Caenorhabditis elegans mua-3 (Transmembrane cell adhesion receptor mua-3)

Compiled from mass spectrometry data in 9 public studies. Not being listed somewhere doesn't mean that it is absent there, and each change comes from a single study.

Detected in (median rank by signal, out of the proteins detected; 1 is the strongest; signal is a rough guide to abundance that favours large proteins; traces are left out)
• young adult	rank 1200 of 5200 (2 studies, 560 to 1800)
• L4 larva	rank 1600 of 6000 (1 study)
• whole animal	rank 1800 of 4700 (2 studies)
• whole organism	rank 2200 of 4500 (1 study)
• whole body	rank 2700 of 5200 (3 studies, 1500 to 2900)

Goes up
• adult day 10 vs adult day 1 [single whole adult Caenorhabditis elegans worms]: 3.4x (n=10)
• adult day 5 vs adult day 1 [single whole adult Caenorhabditis elegans worms]: 2.2x (n=11)

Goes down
• cisplatin (300 ug/ml, 6 h) vs untreated [1-day-old adult Caenorhabditis elegans wild-type worms]: 1.7x (n=4)
• cisplatin (300 ug/ml, 6 h) vs untreated, in sek-1 mutants [1-day-old adult Caenorhabditis elegans sek-1 mutant worms]: 1.3x (n=4)